## CAR 5:0;O2

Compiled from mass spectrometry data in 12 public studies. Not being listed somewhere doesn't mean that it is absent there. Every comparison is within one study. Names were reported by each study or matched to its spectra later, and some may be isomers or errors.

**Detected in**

- blood serum (Homo sapiens)  3 studies
- urine (Homo sapiens)  2 studies
- liver (Mus musculus)  2 studies
- blood serum (Mus musculus)  2 studies
- blood plasma (Homo sapiens)  1 study
- lung tumor-derived cell lines (Mus musculus)  1 study

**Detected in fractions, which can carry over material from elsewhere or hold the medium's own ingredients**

- endometrial mesenchymal stem cells, culture medium (Homo sapiens)  1 study

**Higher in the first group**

- 5 mM metformin (24 h) vs untreated, in human SUM-159 breast cancer cells: 2.1-fold (n=4)